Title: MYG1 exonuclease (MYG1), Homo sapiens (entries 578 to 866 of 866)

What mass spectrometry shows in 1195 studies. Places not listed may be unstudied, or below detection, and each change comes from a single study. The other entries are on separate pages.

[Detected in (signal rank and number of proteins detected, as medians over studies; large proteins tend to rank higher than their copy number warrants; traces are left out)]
• intestinal organoid monolayers (Homo sapiens with microbial community) — rank 2400 of 6300 (1 study)
• luminal progenitor cells — rank 2400 of 5800 (1 study)
• low-grade serous ovarian carcinoma cell lines — rank 2300 of 5500 (1 study)
• vertebra — rank 2300 of 5700 (1 study)
• RD cells (Homo sapiens with Enterovirus A71) — rank 1600 of 2600 (1 study)
• intrahepatic cholangiocarcinoma cell lines — rank 1600 of 2700 (1 study)
• soleus muscle — rank 1800 of 3600 (1 study)
• mature monocyte-derived dendritic cells (Homo sapiens with human herpesvirus 2) — rank 1900 of 3800 (1 study)
• CHLA-266 cells — rank 1600 of 2700 (1 study)
• U937 cells — rank 2300 of 5400 (6 studies, 1600 to 3000)
• EOL-1 cells — rank 2400 of 5900 (1 study)
• CFPAC-1 cells — rank 1500 of 2300 (1 study)
• CA1 region of hippocampus — rank 2300 of 5300 (1 study)
• exocrine pancreas parenchyma — rank 2400 of 5900 (1 study)
• Mono-Mac-6 cells — rank 2400 of 6000 (1 study)
• cerebral cortex — rank 2300 of 5500 (4 studies, 620 to 3900)
• melanoma tumor — rank 1600 of 2700 (1 study)
• osteoblasts — rank 2700 of 7100 (1 study)
• MM6 cells — rank 2400 of 5900 (1 study)
• bronchial epithelial cells (Homo sapiens with Severe acute respiratory syndrome coronavirus 2) — rank 2300 of 5400 (1 study)
• CD8+ T cell clones — rank 1700 of 2800 (1 study)
• myocardium — rank 2500 of 6000 (1 study)
• CD4+ CAR-T cells — rank 2300 of 5100 (1 study)
• ME-1 cells — rank 2400 of 5800 (1 study)
• T-ALL cells — rank 2200 of 4800 (2 studies, 1400 to 3000)
• AML blasts — rank 2400 of 5800 (2 studies, 2200 to 2700)
• tumor — rank 2500 of 6200 (1 study)
• TEX cells — rank 2600 of 6800 (1 study)
• medulla oblongata — rank 1700 of 2900 (1 study)
• Caco-2 cells — rank 2300 of 5200 (5 studies, 1200 to 2900)
• cerebellum — rank 2000 of 3700 (5 studies, 1500 to 2200)
• high-grade glioma — rank 1900 of 3500 (2 studies, 1500 to 2300)
• iPSC-derived microglia — rank 2700 of 6700 (2 studies, 2400 to 2900)
• pancreatic tumor — rank 2900 of 8200 (2 studies, 2400 to 3500)
• foreskin fibroblasts — rank 1800 of 3000 (3 studies, 1300 to 2400)
• hematopoietic stem cells — rank 1900 of 3500 (1 study)
• ovary — rank 2000 of 3600 (2 studies, 1500 to 2500)
• cardiac microtissue — rank 1900 of 3300 (1 study)
• lung tumor — rank 2300 of 4700 (5 studies, 1700 to 3300)
• fibroblasts (Homo sapiens with Murine respirovirus) — rank 2800 of 7300 (1 study)
• CD34+ hematopoietic stem/progenitor cells — rank 2800 of 7000 (1 study)
• colon goblet cells — rank 2700 of 6800 (1 study)
• NCI-H929 cells — rank 3100 of 8500 (1 study)
• SKM-1 cells — rank 2600 of 6000 (1 study)
• RH36 cells — rank 2200 of 4300 (1 study)
• skin-derived mast cells — rank 2100 of 4100 (1 study)
• blood — rank 2000 of 3400 (1 study)
• BT12 cells — rank 1600 of 2400 (1 study)
• BT-20 cells — rank 2600 of 6000 (2 studies, 1300 to 3900)
• brainstem — rank 2100 of 4000 (1 study)
• pancreatic duct-like organoids — rank 2200 of 4200 (1 study)
• macrophages — rank 2000 of 3600 (2 studies, 1700 to 2400)
• HFF-1 cells (Homo sapiens with Human betaherpesvirus 5) — rank 2400 of 5100 (1 study)
• pelvis — rank 2500 of 5400 (1 study)
• brown adipocytes — rank 1900 of 3100 (1 study)
• left ventricle myocardium — rank 1800 of 2800 (1 study)
• H1944 cells — rank 1800 of 2700 (1 study)
• mature monocyte-derived dendritic cells (Homo sapiens with human herpesvirus 1) — rank 2100 of 3800 (1 study)
• OKF6/TERT1 cells — rank 2200 of 4100 (1 study)
• hepatocyte-like cells — rank 2000 of 3300 (1 study)
• skull — rank 2200 of 4200 (2 studies, 1800 to 2700)
• Patu-T cells — rank 1800 of 2800 (1 study)
• perirhinal cortex — rank 2400 of 4900 (1 study)
• peripheral blood mononuclear cells — rank 2700 of 6100 (4 studies, 1600 to 3400)
• skeletal muscle myotubes — rank 2000 of 3400 (2 studies, 1900 to 2100)
• monocytes — rank 2000 of 3400 (2 studies, 1900 to 2100)
• heart left ventricle — rank 2900 of 6800 (2 studies, 2600 to 3100)
• monocyte-derived mature dendritic cells (Homo sapiens with Human alphaherpesvirus 1) — rank 2200 of 3900 (1 study)
• HCCLM3 cells — rank 2600 of 5800 (1 study)
• bone marrow plasma cells — rank 2400 of 4900 (2 studies, 930 to 4000)
• midbrain organoids — rank 2300 of 4400 (2 studies, 640 to 4000)
• monocyte-derived mature dendritic cells (Homo sapiens with Human alphaherpesvirus 2) — rank 2200 of 3900 (1 study)
• pelvis bone marrow — rank 2600 of 5500 (1 study)
• BxPC-3 cells — rank 2000 of 3300 (3 studies, 1400 to 2000)
• astrocytes (Homo sapiens with Human immunodeficiency virus 1 with Severe acute respiratory syndrome coronavirus 2) — rank 2600 of 5600 (1 study)
• subcutaneous adipose tissue — rank 2400 of 4800 (2 studies, 2100 to 2800)
• adipose-derived stem cells — rank 2000 of 3100 (1 study)
• transplanted colon organoids — rank 2400 of 4700 (1 study)
• astrocytes (Homo sapiens with Severe acute respiratory syndrome coronavirus 2) — rank 2600 of 5600 (1 study)
• urothelial cells — rank 3100 of 7500 (1 study)
• monocyte-derived mature dendritic cells — rank 2200 of 3900 (1 study)
• SCC13 cells — rank 2400 of 4400 (1 study)
• Burkitt lymphoma tumor — rank 2500 of 4900 (1 study)
• THP-1 cells (Homo sapiens with Semliki Forest virus) — rank 2500 of 4900 (1 study)
• limbal epithelial stem cells — rank 2300 of 4100 (1 study)
• blood platelets — rank 2300 of 4100 (1 study)
• blastocyst — rank 2700 of 5800 (1 study)
• substantia nigra — rank 2600 of 5000 (2 studies, 2500 to 2600)
• QH cells — rank 2100 of 3500 (1 study)
• hepatocytes — rank 2300 of 4100 (5 studies, 1900 to 2900)
• mature monocyte-derived dendritic cells — rank 2300 of 3800 (1 study)
• entorhinal cortex — rank 2600 of 4800 (1 study)
• heart — rank 2400 of 4200 (3 studies, 600 to 2600)
• colon — rank 2500 of 4400 (5 studies, 1500 to 2900)
• nasal epithelium ALI culture — rank 2400 of 4300 (1 study)
• pancreatic stroma — rank 2700 of 5300 (1 study)
• colorectal tumor — rank 2700 of 5100 (4 studies, 1700 to 4000)
• urothelial cells (Homo sapiens with BK polyomavirus) — rank 3200 of 7500 (1 study)
• craniopharyngioma — rank 2200 of 3600 (1 study)
• CD34+ bone marrow cells — rank 2400 of 4100 (1 study)
• PL-21 cells — rank 2800 of 5700 (1 study)
• meninges — rank 2100 of 3100 (1 study)
• prefrontal cortex — rank 2700 of 5100 (2 studies, 1000 to 4300)
• B cells — rank 2600 of 4900 (2 studies, 1600 to 3700)
• bone marrow stromal stem cells — rank 2300 of 3700 (1 study)
• SiHa cells (Homo sapiens with Human papillomavirus type 16) — rank 2400 of 3900 (1 study)
• nasal epithelium ALI culture (Homo sapiens with Severe acute respiratory syndrome coronavirus 2) — rank 2500 of 4300 (1 study)
• left ventricle — rank 2900 of 5600 (4 studies, 2200 to 3100)
• LM2 cells — rank 3300 of 7400 (1 study)
• renal proximal tubular epithelial cells — rank 3300 of 7500 (1 study)
• AGS cells — rank 2800 of 5300 (3 studies, 1600 to 2900)
• liver spheroids — rank 3000 of 5900 (1 study)
• HFFF-TERT fibroblasts (Homo sapiens with Human betaherpesvirus 5) — rank 3200 of 7000 (2 studies, 3200 to 3300)
• glioblastoma primary cells — rank 2200 of 3200 (1 study)
• KG-1a cells — rank 3000 of 6000 (1 study)
• germinal vesicle oocytes — rank 3000 of 6000 (1 study)
• paraganglioma — rank 2300 of 3500 (1 study)
• epidermis of skin equivalent — rank 2400 of 3700 (1 study)
• enteroids — rank 3100 of 6300 (1 study)
• liver sinusoidal endothelial cells — rank 3200 of 6800 (1 study)
• skeletal muscle — rank 2700 of 4700 (3 studies, 1200 to 3000)
• renal proximal tubular epithelial cells (Homo sapiens with BK polyomavirus) — rank 3400 of 7500 (1 study)
• cultured breast cell line — rank 3300 of 6900 (1 study)
• hippocampus — rank 2800 of 4800 (3 studies, 2500 to 2800)
• HFFF2 cells — rank 3300 of 6700 (1 study)
• blood neutrophils — rank 2700 of 4400 (4 studies, 1500 to 2800)
• colon mucosa — rank 2600 of 4200 (3 studies, 2300 to 3000)
• Purkinje cells — rank 2400 of 3400 (1 study)
• induced hepatocytes — rank 3100 of 5900 (1 study)
• right atrium — rank 3000 of 5300 (1 study)
• D283 Med cells — rank 4100 of 9600 (1 study)
• peripheral blood leukemia cells — rank 3100 of 5600 (3 studies, 2500 to 3200)
• thoracic aorta — rank 3400 of 6800 (1 study)
• SEM cells — rank 3800 of 8100 (1 study)
• JJN-3 cells — rank 3800 of 8400 (1 study)
• CuFi-5 cells — rank 2500 of 3700 (1 study)
• ovarian clear cell carcinoma cells — rank 3300 of 6100 (1 study)
• hippocampal graft (Homo sapiens with Mus musculus) — rank 3700 of 7600 (1 study)
• KG-1 cells — rank 3300 of 6000 (1 study)
• MEL202 R625G-DEG cells — rank 3800 of 7900 (1 study)
• left atrium — rank 3200 of 5300 (1 study)
• dentate gyrus — rank 3100 of 4900 (1 study)
• HFFF2 cells (Homo sapiens with Human betaherpesvirus 5) — rank 3700 of 6800 (1 study)
• neutrophils — rank 3200 of 5000 (1 study)
• K029A cells — rank 3700 of 6600 (1 study)
• peripheral blood AML blasts — rank 3400 of 5500 (1 study)
• synovial membrane — rank 3900 of 7000 (1 study)
• interventricular septum — rank 3500 of 5400 (1 study)
• HaCaT cells (Homo sapiens with Human alphaherpesvirus 1) — rank 3900 of 6600 (1 study)
• pleura — rank 3600 of 5500 (1 study)
• 2-cell embryo — rank 3800 of 6100 (1 study)
• KCNR cells — rank 4600 of 8700 (1 study)
• MAST109 cells — rank 4700 of 8700 (1 study)
• Mast97 cells — rank 4700 of 8700 (1 study)
• hepatic stellate cells — rank 4100 of 6400 (1 study)
• proximal tubular epithelial cells — rank 4200 of 6400 (1 study)
• valve interstitial cells — rank 4700 of 7600 (1 study)

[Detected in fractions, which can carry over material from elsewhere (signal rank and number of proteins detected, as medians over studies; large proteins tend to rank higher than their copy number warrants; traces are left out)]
• retina, lysis buffer extract — rank 250 of 4400 (1 study)
• hippocampus, lysis buffer extract — rank 330 of 4300 (1 study)
• MCF7 cells, cytosol — rank 210 of 810 (1 study)
• HEK293F cells, cytoplasm — rank 620 of 5700 (1 study)
• MHCC97L cells, culture medium — rank 270 of 1100 (1 study)
• hippocampus, RIPA buffer extract — rank 570 of 4200 (1 study)
• MHCCLM3 cells, extracellular vesicles — rank 350 of 1500 (1 study)
• retina, RIPA buffer extract — rank 650 of 4600 (1 study)
• MHCC97L cells, extracellular vesicles — rank 390 of 1500 (1 study)
• HEK293 cells, cytosol — rank 630 of 3500 (1 study)
• foreskin fibroblasts, cytoplasm — rank 820 of 5900 (1 study)
• fibroblasts, cytosol (Homo sapiens with Murine respirovirus) — rank 850 of 5900 (1 study)
• fibroblasts, cytosol — rank 870 of 6100 (1 study)
• HCT116 cells, culture medium — rank 560 of 2400 (1 study)
• fetal cortex cerebroids, insoluble extracellular matrix fraction — rank 580 of 2500 (1 study)
• HEK293 cells, soluble fraction — rank 770 of 4300 (1 study)
• HEK293F cells, cytosol — rank 640 of 2900 (1 study)
• BEAS-2B cells, cytoplasm — rank 780 of 3800 (1 study)
• IMR-90 cells, soluble fraction — rank 1100 of 7100 (1 study)
• LS1034 cells, culture medium — rank 1000 of 5700 (1 study)
• fetal cortex cerebroids, cellular CHAPS-soluble fraction — rank 710 of 2700 (1 study)
• SW480 cells, culture medium — rank 980 of 5100 (1 study)
• LNCaP cells, extracellular vesicles — rank 880 of 3800 (1 study)
• angular gyrus, sarkosyl-insoluble fraction — rank 960 of 4000 (1 study)
• engineered vascular tissue, ECM-enriched extract (guanidine) — rank 1400 of 7800 (1 study)
• engineered vascular tissue, soluble extract — rank 1500 of 8100 (1 study)
• A549 cells, late endosomes (Homo sapiens with Influenza A virus) — rank 1500 of 7200 (1 study)
• Jurkat cells, extracellular vesicles — rank 1300 of 4600 (1 study)
• NGP cells, plasma membrane — rank 1600 of 5500 (1 study)
• IMR-90 cells, insoluble fraction — rank 1900 of 7300 (1 study)

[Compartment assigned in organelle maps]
• cytosol (UniProt gives nucleus and nucleoplasm) — U2OS cells, Flp-In 293 cells, HEK293 cells, SGBS adipocytes, SGBS preadipocytes, iNeurons, iPSC-CMs, CFBE41o- cells, A549 cells

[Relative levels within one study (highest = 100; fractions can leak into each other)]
• haematopoietic and lymphoid cancer cell lines 100, autonomic ganglia cancer cell lines 76, pleura cancer cell lines 72, lung cancer cell lines 71, down to esophagus cancer cell lines 45
• T47D cells 100, MDA-MB-157 cells 71, MCF7 cells 63, HCC1419 cells 54, down to SUM149PT cells 41
• UT-7 cells 100, SD-1 cells 73, ML-2 cells 72, SET-2 cells 69, down to KG-1 cells 23
• A375 cells 100, RPMI-7951 cells 52, G-361 cells 51, SK-MEL-3 cells 50, down to SK-MEL-1 cells 35
• COR-L24 cells 100, TT cells 69, KYSE-270 cells 33, SU.86.86 cells 24
• HuH-1 cells 100, HLF cells 96, HLE cells 93, PLC/PRF/5 cells 67, down to SNU-182 cells 33
• SK-MEL-2 cells 100, SK-MEL-147 cells 98, Jurkat cells 83, NCI-H2030 cells 79, down to NCI-H1975 cells 45
• AsPC-1 cells 100, Panc 10.05 cells 57, SW1990 cells 52, HPAC cells 39, down to MIA PaCa-2 cells 20
• MCF7 cells 100, HepG2 cells 73, U2OS cells 65, A549 cells 61, down to K562 cells 1
• HuH-1 cells 100, HLF cells 96, HLE cells 92, PLC/PRF/5 cells 67, down to SNU-182 cells 33
• NIH:OVCAR-3 cells 100, OVSAHO cells 69, ES-2 cells 61, IGROV1 cells 54, down to KURAMOCHI cells 30
• fractions of neural stem cells: cytosol 100, whole 73, nucleus 17
• MOLM-16 cells 100, NOMO-1 cells 71

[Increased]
• actinomycin D + nutlin-3a vs untreated — human A549 lung carcinoma cells (lysate) — 2.9-fold (n=3)
• SARS-CoV-2 infection (24 h) vs mock — human Calu-3 cells — 1.4-fold (n=3)
• DAP5 shRNA knockdown vs non-targeting shRNA — human H9 embryonic stem cells grown on Matrigel after passage on mouse feeder fibroblasts — 1.7-fold (n=4)
• invasive carcinoma vs FOXJ1-negative epithelium — laser-microdissected epithelial cells from human fallopian tube lesions and high-grade serous carcinoma — 1.5-fold (n=6)
• heat shock vs control — crude chromatin fraction of human HEK293 cells — 3-fold (n=3)
• heat shock followed by recovery vs control — crude chromatin fraction of human HEK293 cells — 2.5-fold (n=3)
• MG132 vs DMSO in cysteine-free medium — human HEK293T cells — 1.5-fold (n=4)
• HNF4A DNA-binding domain deletion vs wild type, at day 9 — hepatic progenitor cells (day 9 of differentiation) derived from human embryonic stem cells — 1.5-fold (n=4)
• HNF4A DNA-binding domain deletion vs wild type, at day 16 — immature hepatocytes (day 16 of differentiation) derived from human embryonic stem cells — 1.9-fold (n=4)
• iPSC 201B7 vs parental dermal fibroblasts — human induced pluripotent stem cells 201B7 vs human dermal fibroblasts HDF1388 in culture — 2.1-fold (n=3)
• chronic BRAF-inhibitor resistant vs parental, both DMSO-treated — human K029A melanoma cells — 1.5-fold (n=3)
• long-term estrogen-deprived (LTED) vs parental, both serum-starved and unstimulated — human MCF7 breast cancer cells — 1.8-fold (n=3)
• long-term estrogen deprivation vs parental regular medium — human MCF7 breast cancer cells — 1.8-fold (n=3)
• 100 nM crenolanib vs DMSO control — extracellular vesicles secreted by human MOLM-14 acute myeloid leukemia cells — 1.3-fold (n=3)
• acinar cell carcinoma vs normal — formalin-fixed paraffin-embedded pancreas tissue from people — 1.6-fold (n=9)
• pancreatoblastoma vs normal — formalin-fixed paraffin-embedded pancreas tissue from people — 2.4-fold (n=9)
• signet ring carcinoma cells vs non-cancerous epithelial cells — laser-microdissected cells from formalin-fixed prostate tissue of a patient with signet ring cell carcinoma — 1.6-fold (n=3)
• synovial sarcoma vs undifferentiated pleomorphic sarcoma — formalin-fixed paraffin-embedded soft tissue sarcoma tumours from patients — 1.6-fold (n=8)
• semantic dementia vs non-demented controls — laser-microdissected grey matter of temporal cortex from human post-mortem brain — 1.6-fold (n=22)
• early-onset Alzheimer's disease vs age-matched cognitively unimpaired younger controls — post-mortem middle temporal lobe grey matter from human donors — 1.6-fold (n=11)
• olaparib vs DMSO, both ARH3 knockout with 90 min H2O2 — chromatin fraction of human U2OS ARH3 knockout cells — 3-fold (n=4)
• H2O2 (5 min) vs untreated — chromatin fraction of human U2OS cells — 2.8-fold (n=4)
• H2O2 (60 min) vs untreated — chromatin fraction of human U2OS cells — 4.8-fold (n=4)
• TA shRNA knockdown vs wild type (10 days) — human WaGa Merkel cell carcinoma cells — 1.5-fold (n=3)

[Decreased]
• 22Rv1 prostate cancer cells vs benign RWPE-1 cells, both in MEM — human 22Rv1 prostate cancer cells vs human RWPE-1 benign prostate epithelial cells — 2.2-fold (n=3)
• osteogenic induction for 14 days vs growth medium (day 0), mock control cells — human ASC/TERT1 adipose-derived mesenchymal stem cells carrying an empty vector — 1.9-fold (n=3)
• osteogenic induction for 14 days vs growth medium (day 0), control shRNA cells — human ASC/TERT1 adipose-derived mesenchymal stem cells carrying a control shRNA vector — 1.8-fold (n=3)
• adipogenic differentiation (14 days) vs undifferentiated — human bone marrow-derived mesenchymal stromal cells expanded in culture — 2.1-fold (n=5)
• cortical organoids (IDMA medium) vs undifferentiated iPSCs — 10-week cortical organoids differentiated from human induced pluripotent stem cells vs human induced pluripotent stem cells (UCLiOO017-A-1 line) — 1.6-fold (n=3)
• cortical organoids (BrainPhys medium) vs undifferentiated iPSCs — 10-week cortical organoids differentiated from human induced pluripotent stem cells vs human induced pluripotent stem cells (UCLiOO017-A-1 line) — 1.7-fold (n=3)
• UVA irradiation (24 h) vs unirradiated — human HaCaT keratinocyte cell line — 1.5-fold (n=5)
• MRPS27 knockout vs wild type — human HEK293 cells — 1.5-fold (n=4)
• day 12 of hepatogenic differentiation vs day 0 undifferentiated — human induced pluripotent stem cells undergoing hepatogenic differentiation — 2.1-fold (n=4)
• day 12 of HC3X differentiation vs day 0 undifferentiated — human induced pluripotent stem cells undergoing hepatogenic differentiation — 2.8-fold (n=4)
• day 20 of HC3X differentiation vs day 0 undifferentiated — human induced pluripotent stem cells undergoing hepatogenic differentiation — 2.2-fold (n=4)
• MG132 (from 2 h after infection) vs no MG132, in vaccinia virus infection at 12 h — human HFFF-TERT fibroblasts — 1.5-fold (n=3)
• ionizing radiation-induced senescence vs proliferating cells — human hTERT RPE-1 retinal pigment epithelial cells — 1.7-fold (n=4)
• induced hepatocytes vs iPSCs, both control — induced hepatocytes differentiated from human iPSCs in culture vs human induced pluripotent stem cells — 2.7-fold (n=5)
• Ngn2-induced neurons (18 days) vs hiPSCs — human hiPSC-derived Ngn2-induced neurons vs human hiPSCs — 4.9-fold (n=2)
• day 2 vs day 0 of neuronal differentiation — H9 human embryonic stem cells differentiating into induced neurons by NGN2 induction — 1.3-fold (n=2)
• day 40 neurons vs undifferentiated iPSCs — human iPSC-derived NGN2-induced glial-free excitatory neurons (igNeurons) differentiated from iPSCs — 2.2-fold (n=3)
• day 17 of differentiation vs day 0 — human induced pluripotent stem cells differentiated into keratinocytes in culture — 1.9-fold (n=5)
• day 7 of differentiation vs day 0 iPSCs — human Ff-I01 iPSCs differentiated into hepatocyte-like cells in 2D culture — 1.4-fold (n=3)
• day 9 of differentiation vs day 0 iPSCs — human Ff-I01 iPSCs differentiated into hepatocyte-like cells in 2D culture — 2.1-fold (n=3)
• day 11 of differentiation vs day 0 iPSCs — human Ff-I01 iPSCs differentiated into hepatocyte-like cells in 2D culture — 3-fold (n=3)
• day 13 of differentiation vs day 0 iPSCs — human Ff-I01 iPSCs differentiated into hepatocyte-like cells in 2D culture — 4.2-fold (n=3); this study has 2 more such comparisons
• lymphocyte-rich hepatocellular carcinoma vs adjacent normal tissue — formalin-fixed paraffin-embedded liver tissue from patients with hepatocellular carcinoma — 1.7-fold (n=13)
• doxycycline-induced expanded PABPN1 (Ala16) vs vehicle — soluble nuclear fraction of human MB135 myoblasts with inducible PABPN1 Ala16 — 4.2-fold (n=3)
• palbociclib (7 days) vs DMSO, in serum-containing medium — human MDA-MB-231 breast cancer cells — 1.6-fold (n=2)
• palbociclib (7 days) vs DMSO, serum-free medium for the last 24 h — human MDA-MB-231 breast cancer cells — 1.5-fold (n=3)
• palbociclib 6 days vs 2 days — human RPE1 cells arrested in G1 with palbociclib — 1.3-fold (n=3)
• palbociclib alone (enlarged) vs palbociclib plus Torin1 for 6 days — human RPE1 cells arrested in G1 with palbociclib — 1.3-fold (n=3)
• retinoic acid in 10% FBS for 6 days vs undifferentiated — human SH-SY5Y neuroblastoma cells — 1.5-fold (n=3)
• FB23-2 (8 µM, 24 h) vs DMSO — patient-derived SU-DIPGXIII diffuse midline glioma cells — 2.2-fold (n=3)
• oxaliplatin vs untreated, both with OGT knockdown — human SW620 colorectal cancer cells — 1.7-fold (n=3)
• 2% DMSO vs N2B27 medium without DMSO — human naive pluripotent stem cells differentiated in 2D culture toward trophectoderm — 1.7-fold

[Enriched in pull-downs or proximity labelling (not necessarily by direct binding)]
• FLAG-AK2 pull-down vs empty vector pull-down, both SDA crosslinked in cells — anti-FLAG pull-downs from human 293 cells transfected with FLAG-AK2 vs anti-FLAG pull-downs from human 293 cells transfected with empty vector — 3.3-fold (n=3)
• IL-23alpha co-IP vs empty vector, both UV-irradiated — co-immunoprecipitates from transfected human cells — quantified only in IL-23alpha wt UV (n=3)
• anti-SSBP1 antibody vs control IgG — antibody-guided proximity-labeling pull-downs from human HEK293T cells — quantified only in SSBP1 antibody (n=3)
• anti-TOMM20 antibody vs control IgG — antibody-guided proximity-labeling pull-downs from human HEK293T cells — 4.8-fold (n=3)
• anti-SUMO2/3 IP vs control IgG IP, in wild-type cells — immunoprecipitates from human U2OS cells — quantified only in WT SUMO2/3 IP (n=3)

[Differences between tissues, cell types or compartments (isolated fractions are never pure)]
• embryonal carcinoma cells vs foreskin fibroblasts — Homo sapiens — 1.9-fold higher (n=3)
• late vs early endosomes, infected without amphotericin B — Homo sapiens A549 cells — 4.3-fold higher (n=3)
• primary adipocytes vs stromal vascular fraction — Homo sapiens — 1.5-fold lower (n=7)
• nucleus vs cytosol, resting cells — Homo sapiens CD4+ T cells — 4.3-fold lower (n=3)
• membrane/organelle fraction vs cytosol, resting cells — Homo sapiens CD4+ T cells — 2.4-fold lower (n=3)
• isolated cerebral vessels vs bulk cortical tissue — cortical brain tissue of healthy adult humans — 3.6-fold lower (n=4)
• nucleus vs cytoplasm in mock-infected cells — Homo sapiens cultured cells — 21-fold lower (n=4)
• cultured fibroblasts vs cultured keratinocytes — Homo sapiens — 2.5-fold higher (n=5)
• supermeres vs extracellular vesicle pellet, 3D culture — conditioned medium of human DiFi colorectal cancer cells — quantified only in Supermere 3D (n=3)
• epithelium overlying fibroblastic foci vs IPF alveoli — laser-capture microdissected formalin-fixed lung tissue from humans — 2.5-fold higher (n=11)
• nuclear fraction vs cytoplasmic fraction — Homo sapiens HEK293F cells — 5.2-fold lower (n=4)
• microsomes vs cell lysate — human HEK293T cells expressing cleavable epitope-tagged SEC61b — 1.5-fold lower (n=3)
• HLE cells vs PH5CH hepatocytes — Homo sapiens — 1.6-fold higher (n=3)
• HT-29 cells vs iPSCs — Homo sapiens — 1.3-fold higher (n=3)
• KURAMOCHI vs OVSAHO cells — Homo sapiens — 2.3-fold lower (n=6)
• KURAMOCHI vs NIHOVCAR3 cells — Homo sapiens — 3.4-fold lower (n=6)
• KURAMOCHI vs CAOV3 cells — Homo sapiens — 1.8-fold lower (n=6)
• nucleus vs whole cell input — human neural stem cells — 3.7-fold lower (n=4)
• nucleus vs cytosol — human neural stem cells — 5.2-fold lower (n=4)
• hSYN1::dTomato+ neurons vs SOX2::EGFP+ progenitors at day 90 — Homo sapiens — 1.3-fold higher (n=3)
• hSYN1::dTomato+ neurons vs SOX2::EGFP+ progenitors at day 120 — Homo sapiens — 1.3-fold higher (n=3)
• stroma vs tumor epithelium — Homo sapiens — 1.7-fold higher (n=15)
• small membrane-bound remnants vs cell lysate — human SW480 colorectal cancer cells — 1.8-fold lower (n=3)
• small extracellular vesicles vs cell lysate — human SW620 colorectal cancer cells — 2.1-fold lower (n=3)
• small membrane-bound remnants vs cell lysate — human SW620 colorectal cancer cells — 1.5-fold lower (n=3)

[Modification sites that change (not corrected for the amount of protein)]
• K267 acetylation (Q9HB07): HDAC3 knockout with catalytically inactive HDAC3 vs wild type — human HAP1 cells — 1.7-fold lower (n=3)
• K84 acetylation (Q9HB07): HDAC3 knockout with catalytically inactive HDAC3 vs wild type — human HAP1 cells — 1.4-fold lower (n=3)